## Ikzf2 – Zinc finger protein Helios in Mus musculus

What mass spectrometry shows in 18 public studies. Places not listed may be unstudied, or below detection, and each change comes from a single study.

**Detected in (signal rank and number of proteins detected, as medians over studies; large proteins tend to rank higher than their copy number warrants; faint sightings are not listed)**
- cytotoxic T cells | no. 67 of 6800 (2 studies, 62 to 72)
- mast cells | no. 1900 of 6600 (1 study)
- γδT17 cells | no. 2400 of 6100 (1 study)
- T cells | no. 2700 of 6100 (1 study)
- Th2 cells | no. 3100 of 7100 (1 study)
- CD4+ T cells | no. 3200 of 7200 (4 studies, 1600 to 4600)
- blood progenitor cells | no. 3800 of 8300 (1 study)
- thymus | no. 3800 of 7900 (2 studies, 3000 to 4600)
- Ba/F3 cells | no. 3300 of 5700 (1 study)

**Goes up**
- wild-type C. rodentium-attached cells (6 dpi) vs uninfected — EpCAM+ colonic epithelial cells sorted from distal colon of C57BL/6 mice — 1.8× (n=3)
- CRM12 C. rodentium-attached cells (6 dpi) vs uninfected — EpCAM+ colonic epithelial cells sorted from distal colon of C57BL/6 mice — 1.7× (n=3)

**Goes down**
- GATA-2 -77 enhancer mutant vs wild type — FACS-sorted blood progenitor cells from mice — 2.4× (n=3)
- Slc6a6 (TauT) knockout vs wild type — Lin-negative leukemia stem cells sorted from spleens of leukemic mice — 3.9× (n=5)

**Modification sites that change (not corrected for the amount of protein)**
- S369 phosphorylation (P81183): EPO vs untreated, wild-type JAK2 — mouse Ba/F3 pro-B cells expressing JAK2 — 1.9× higher (n=4)
- S369 phosphorylation (P81183): Ybx1 shRNA knockdown vs non-targeting shRNA — mouse Ba/F3 pro-B cells expressing JAK2 V617F — 4.9× lower (n=4)
- S375 phosphorylation (P81183): JAK2 V617F vs wild-type JAK2, both untreated — mouse Ba/F3 pro-B cells expressing JAK2 — 2.1× lower (n=4)
- S375 phosphorylation (P81183): EPO vs untreated, wild-type JAK2 — mouse Ba/F3 pro-B cells expressing JAK2 — 2× higher (n=4)
- S399 phosphorylation (P81183): quizartinib (24 h) vs untreated — mouse Ba/F3 cells expressing FLT3-ITD with the insertion in the juxtamembrane domain — 1.9× higher (n=4)
- S433 phosphorylation (P81183): JAK2 V617F vs wild-type JAK2, both untreated — mouse Ba/F3 pro-B cells expressing JAK2 — 6.3× lower (n=4)
- S433 phosphorylation (P81183): EPO vs untreated, wild-type JAK2 — mouse Ba/F3 pro-B cells expressing JAK2 — 2.9× lower (n=4)
- S433 phosphorylation (P81183): quizartinib (24 h) vs untreated — mouse Ba/F3 cells expressing FLT3-ITD with the insertion in the juxtamembrane domain — 1.9× higher (n=4)
- S56 phosphorylation (P81183): JAK2 V617F vs wild-type JAK2, both untreated — mouse Ba/F3 pro-B cells expressing JAK2 — 1.7× lower (n=4)
- S56 phosphorylation (P81183): Fgfr2 lacking exon 18 vs full-length Fgfr2 — mouse NMuMG mammary epithelial cells stably expressing the indicated construct — 1.8× lower (n=4)
- S56 phosphorylation (P81183): Fgfr2 lacking exon 18 fused to Bicc1 vs full-length Fgfr2 fused to Bicc1 — mouse NMuMG mammary epithelial cells stably expressing the indicated construct — 1.8× lower (n=3)
- S66 phosphorylation (P81183): JAK2 V617F vs wild-type JAK2, both untreated — mouse Ba/F3 pro-B cells expressing JAK2 — 2.2× lower (n=4)
- S78 phosphorylation (P81183): JAK2 V617F vs wild-type JAK2, both untreated — mouse Ba/F3 pro-B cells expressing JAK2 — 1.5× lower (n=4)
- T372 phosphorylation (P81183): JAK2 V617F vs wild-type JAK2, both untreated — mouse Ba/F3 pro-B cells expressing JAK2 — 1.9× lower (n=4)
- T372 phosphorylation (P81183): EPO vs untreated, wild-type JAK2 — mouse Ba/F3 pro-B cells expressing JAK2 — 2.2× higher (n=4)